# Diosmin

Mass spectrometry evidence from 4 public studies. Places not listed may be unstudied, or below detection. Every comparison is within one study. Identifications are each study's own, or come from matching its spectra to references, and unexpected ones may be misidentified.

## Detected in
- cecal contents (Mus musculus): 2 studies
- cecum (Mus musculus with Escherichia coli): 1 study
- cecal contents (Mus musculus with Eggerthella lenta): 1 study
- large intestine contents (Mus musculus): 1 study
- large intestine contents (Mus musculus with Eggerthella lenta): 1 study
- small intestine contents (Mus musculus): 1 study
- small intestine contents (Mus musculus with Eggerthella lenta): 1 study
- distal small intestine contents (Mus musculus): 1 study

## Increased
- luminal contents of the distal small intestine of C57BL/6 mice | amoxicillin vs vehicle | 2.7-fold (n=6)